# Gossypium hirsutum Glyceraldehyde-3-phosphate dehydrogenase (LOC107957019)

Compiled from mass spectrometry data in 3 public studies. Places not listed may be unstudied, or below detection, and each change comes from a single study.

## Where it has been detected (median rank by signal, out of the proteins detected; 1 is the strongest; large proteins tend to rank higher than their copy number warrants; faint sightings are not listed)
- pollen, tetrad stage | rank 52 of 4400 (1 study)
- anther | rank 58 of 3100 (1 study)
- pollen, binucleate microspore stage | rank 74 of 4500 (1 study)
- pollen, uninucleate microspore stage | rank 83 of 4400 (1 study)
- mature pollen | rank 130 of 4400 (1 study)
- pollen | rank 63 of 810 (1 study)
- leaf | rank 140 of 3000 (1 study)

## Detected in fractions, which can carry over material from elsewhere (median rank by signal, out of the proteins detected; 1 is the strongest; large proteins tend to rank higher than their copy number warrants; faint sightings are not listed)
- seed, protein isolate | rank 15 of 120 (1 study)